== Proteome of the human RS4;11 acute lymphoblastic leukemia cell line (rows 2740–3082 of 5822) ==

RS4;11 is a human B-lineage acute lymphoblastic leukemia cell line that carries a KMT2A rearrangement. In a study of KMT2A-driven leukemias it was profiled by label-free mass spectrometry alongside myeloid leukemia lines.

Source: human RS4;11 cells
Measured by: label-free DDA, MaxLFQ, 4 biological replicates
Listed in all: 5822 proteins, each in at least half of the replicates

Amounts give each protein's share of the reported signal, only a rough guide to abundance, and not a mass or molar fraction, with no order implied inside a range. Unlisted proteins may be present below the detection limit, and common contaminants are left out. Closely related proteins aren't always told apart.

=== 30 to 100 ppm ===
AACS [Q86V21]; AAMP [Q13685]; ABCB7 [O75027]; ABHD11 [Q8NFV4]; ACOT9 [Q9Y305]; ACSF3 [Q4G176]; ACTR8 [Q9H981]; ADGRG3 [Q86Y34]; ADPRS [Q9NX46]; AGL [P35573]; AGPAT5 [Q9NUQ2]; AK6 [Q9Y3D8]; ALKBH2 [Q6NS38]; ALKBH5 [Q6P6C2]; ANKFY1 [Q9P2R3]; ANKLE2 [Q86XL3]; ANKRD27 [Q96NW4]; AP1G2 [O75843]; AP3S1 [Q92572]; APOBEC3C [Q9NRW3]; ARF6 [P62330]; ARFGAP1 [Q8N6T3]; ARFIP1 [P53367]; ARHGAP15 [Q53QZ3]; ARL6IP4 [Q66PJ3]; ARMC8 [Q8IUR7]; ARMT1 [Q9H993].
ASF1A [Q9Y294]; ASPH [Q12797]; ASPSCR1 [Q9BZE9]; ATP6V1G1 [O75348]; ATXN2 [Q99700]; BABAM2 [Q9NXR7]; BAG5 [Q9UL15]; BAX [Q07812]; BCAT2 [O15382]; BCKDHA [P12694]; BCL2L13 [Q9BXK5]; BDH1 [Q02338]; BPNT2 [Q9NX62]; C2CD5 [Q86YS7]; C8orf33 [Q9H7E9]; CALCOCO2 [Q13137]; CC2D1A [Q6P1N0]; CCDC25 [Q86WR0]; CCDC43 [Q96MW1]; CCDC50 [Q8IVM0]; CCN2 [P29279]; CCNA2 [P20248]; CCNK [O75909]; CCNL1 [Q9UK58]; CD151 [P48509]; CDCA8 [Q53HL2]; CDK4 [P11802].
CDK9 [P50750]; CFAP20 [Q9Y6A4]; CHEK2 [O96017]; CHID1 [Q9BWS9]; CHMP2A [O43633]; CHMP4A [Q9BY43]; CHTF18 [Q8WVB6]; CNOT10 [Q9H9A5]; COMMD9 [Q9P000]; COPS6 [Q7L5N1]; COPZ1 [P61923]; COQ8A [Q8NI60]; CREBBP [Q92793]; CSNK1D [P48730]; CTPS2 [Q9NRF8]; CTSB [P07858]; CTTN [Q14247]; CUTC [Q9NTM9]; CWC15 [Q9P013]; CXXC1 [Q9P0U4]; DAD1 [P61803]; DBT [P11182]; DDB2 [Q92466]; DENND3 [A2RUS2]; DGKA [P23743]; DHPS [P49366]; DHRS7 [Q9Y394].
DLGAP5 [Q15398]; DMAP1 [Q9NPF5]; DNAJB12 [Q9NXW2]; DNAJC19 [Q96DA6]; DOHH [Q9BU89]; DRG2 [P55039]; DSTN [P60981]; DTX3L [Q8TDB6]; EHMT2 [Q96KQ7]; EIF2D [P41214]; EIF4G3 [O43432]; EIPR1 [Q53HC9]; ENDOD1 [O94919]; ERAL1 [O75616]; ERCC2 [P18074]; ERLIN1 [O75477]; EXOC3 [O60645]; EXOSC5 [Q9NQT4]; EXOSC9 [Q06265]; FANCD2 [Q9BXW9]; FIS1 [Q9Y3D6]; FLAD1 [Q8NFF5]; FLI1 [Q01543]; FLYWCH2 [Q96CP2]; FNBP4 [Q8N3X1]; FNTB [P49356]; FTO [Q9C0B1].
FXN [Q16595]; GABARAPL2 [P60520]; GABPB1 [Q06547]; GAK [O14976]; GALNT1 [Q10472]; GBA1 [P04062]; GINS2 [Q9Y248]; GLA [P06280]; GLMN [Q92990]; GNAI3 [P08754]; GNPAT [O15228]; GRK6 [P43250]; GSTM2 [P28161]; GTF3C2 [Q8WUA4]; GTPBP10 [A4D1E9]; HARS2 [P49590]; HAX1 [O00165]; HEBP1 [Q9NRV9]; HERC4 [Q5GLZ8]; HMBS [P08397]; HMCES [Q96FZ2]; HMGCL [P35914]; HPCAL1 [P37235]; HPDL [Q96IR7]; HSBP1 [O75506]; IAH1 [Q2TAA2]; IFI30 [P13284].
INSR [P06213]; INTS14 [Q96SY0]; ISG15 [P05161]; ISY1 [Q9ULR0]; ITGA5 [P08648]; ITGA6 [P23229]; ITGB2 [P05107]; IWS1 [Q96ST2]; JAK1 [P23458]; KAT8 [Q9H7Z6]; KIF20A [O95235]; KIN [O60870]; KNOP1 [Q1ED39]; KRAS [P01116]; KYAT3 [Q6YP21]; LAMTOR1 [Q6IAA8]; LCP2 [Q13094]; LEO1 [Q8WVC0]; LIMD1 [Q9UGP4]; LPP [Q93052]; LRP2 [P98164]; LTV1 [Q96GA3]; LUC7L [Q9NQ29]; MAK16 [Q9BXY0]; MAP2K4 [P45985]; MARK2 [Q7KZI7]; MBOAT7 [Q96N66].
MCFD2 [Q8NI22]; MED1 [Q15648]; MEF2C [Q06413]; METTL13 [Q8N6R0]; MGST3 [O14880]; MLH1 [P40692]; MPZL1 [O95297]; MRPL1 [Q9BYD6]; MRPL11 [Q9Y3B7]; MRPL17 [Q9NRX2]; MRPL30 [Q8TCC3]; MRPL4 [Q9BYD3]; MRPL42 [Q9Y6G3]; MRPL43 [Q8N983]; MRPS16 [Q9Y3D3]; MRPS26 [Q9BYN8]; MRPS35 [P82673]; MRRF [Q96E11]; MSRA [Q9UJ68]; MTCL2 [O94964]; MTF2 [Q9Y483]; MTMR12 [Q9C0I1]; MVD [P53602]; MYDGF [Q969H8]; MYO1F [O00160]; NAGK [Q9UJ70]; NBAS [A2RRP1].
NCBP3 [Q53F19]; NCF4 [Q15080]; NDUFAF1 [Q9Y375]; NDUFAF3 [Q9BU61]; NDUFB5 [O43674]; NDUFB9 [Q9Y6M9]; NDUFS8 [O00217]; NENF [Q9UMX5]; NFKB2 [Q00653]; NFYC [Q13952]; NIT1 [Q86X76]; NLE1 [Q9NVX2]; NLRC3 [Q7RTR2]; NOL10 [Q9BSC4]; NPTN [Q9Y639]; NSA2 [O95478]; NSMCE2 [Q96MF7]; NUB1 [Q9Y5A7]; NUDT1 [P36639]; NUDT2 [P50583]; NVL [O15381]; OSBPL9 [Q96SU4]; OXR1 [Q8N573]; PACS1 [Q6VY07]; PAK1 [Q13153]; PAK1IP1 [Q9NWT1]; PATL1 [Q86TB9].
PBDC1 [Q9BVG4]; PCNT [O95613]; PCYT1A [P49585]; PELO [Q9BRX2]; PEX11B [O96011]; PEX14 [O75381]; PFDN4 [Q9NQP4]; PGGT1B [P53609]; PHLPP1 [O60346]; PIGS [Q96S52]; PIK3R4 [Q99570]; PIP4K2A [P48426]; PLD1 [Q13393]; POGLUT3 [Q7Z4H8]; POLB [P06746]; POLR1D [Q9Y2S0]; POLR3A [O14802]; POM121 [Q96HA1]; POMP [Q9Y244]; PPP1CC [P36873]; PREB [Q9HCU5]; PRKAG1 [P54619]; PROM1 [O43490]; PRPF38A [Q8NAV1]; PRRC1 [Q96M27]; PTDSS1 [P48651]; PTPN2 [P17706].
PUM2 [Q8TB72]; RAB11B [Q15907]; RAB11FIP1 [Q6WKZ4]; RABGGTA [Q92696]; RAD18 [Q9NS91]; RAF1 [P04049]; RALA [P11233]; RALBP1 [Q15311]; RASSF2 [P50749]; RBIS [Q8N0T1]; RBM19 [Q9Y4C8]; RBM5 [P52756]; RDH14 [Q9HBH5]; RER1 [O15258]; REXO2 [Q9Y3B8]; RIOK1 [Q9BRS2]; RIOX1 [Q9H6W3]; RIOX2 [Q8IUF8]; RNGTT [O60942]; RP2 [O75695]; RPE [Q96AT9]; RPP40 [O75818]; RPUSD2 [Q8IZ73]; RTN1 [Q16799]; SAAL1 [Q96ER3]; SAMD9 [Q5K651]; SAP30 [O75446].
SEC24A [O95486]; SEC24D [O94855]; SETD3 [Q86TU7]; SFXN3 [Q9BWM7]; SHOC2 [Q9UQ13]; SIRT2 [Q8IXJ6]; SLC25A12 [O75746]; SLU7 [O95391]; SMAD1 [Q15797]; SMARCAD1 [Q9H4L7]; SMARCD1 [Q96GM5]; SMG1 [Q96Q15]; SMPD4 [Q9NXE4]; SNAP29 [O95721]; SNF8 [Q96H20]; SNX12 [Q9UMY4]; SP3 [Q02447]; SPAG5 [Q96R06]; SPC24 [Q8NBT2]; SPINDOC [Q9BUA3]; SPOUT1 [Q5T280]; SREK1 [Q8WXA9]; SRPK2 [P78362]; SSR3 [Q9UNL2]; SUGP1 [Q8IWZ8]; SUMF2 [Q8NBJ7]; SURF6 [O75683].
SYNE1 [Q8NF91]; TAP2 [Q03519]; TEX264 [Q9Y6I9]; TFB2M [Q9H5Q4]; TFCP2 [Q12800]; TGOLN2 [O43493]; THNSL1 [Q8IYQ7]; TLK2 [Q86UE8]; TMEM97 [Q5BJF2]; TMX4 [Q9H1E5]; TOPBP1 [Q92547]; TP53I11 [O14683]; TRAF2 [Q12933]; TRAF3IP3 [Q9Y228]; TRAM1 [Q15629]; TRIM24 [O15164]; TRIM26 [Q12899]; TRIM65 [Q6PJ69]; TRIP13 [Q15645]; TRIP4 [Q15650]; TSG101 [Q99816]; TUBB4A [P04350]; TXNDC9 [O14530]; UAP1 [Q16222]; UBE2J1 [Q9Y385]; UBE2S [Q16763]; UBE2Z [Q9H832].
UBXN4 [Q92575]; USP3 [Q9Y6I4]; USP36 [Q9P275]; VIPAS39 [Q9H9C1]; VPS36 [Q86VN1]; WDR44 [Q5JSH3]; WDR46 [O15213]; WDR91 [A4D1P6]; WTAP [Q15007]; XRCC4 [Q13426]; YEATS4 [O95619]; YKT6 [O15498]; ZMYM4 [Q5VZL5]; ZNF574 [Q6ZN55]; ZNHIT6 [Q9NWK9].

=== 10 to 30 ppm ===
CAPN7 [Q9Y6W3]; CHP1 [Q99653]; CKS2 [P33552]; NHLRC2 [Q8NBF2].